UPF0184 protein CG14818 (CG14818) in Drosophila melanogaster

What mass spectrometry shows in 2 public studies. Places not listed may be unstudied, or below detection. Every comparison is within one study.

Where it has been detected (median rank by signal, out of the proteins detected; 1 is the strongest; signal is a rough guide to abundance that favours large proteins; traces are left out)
  larva — no. 1100 of 5000 (1 study)
  prepupa — no. 3100 of 6900 (1 study)

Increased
  whole third instar Drosophila melanogaster larvae | heterozygous atg2 mutation vs mtDNA mutator alone | 1.9x (n=4)
  whole third instar Drosophila melanogaster larvae | heterozygous dilp1 mutation vs mtDNA mutator alone | 1.8x (n=4)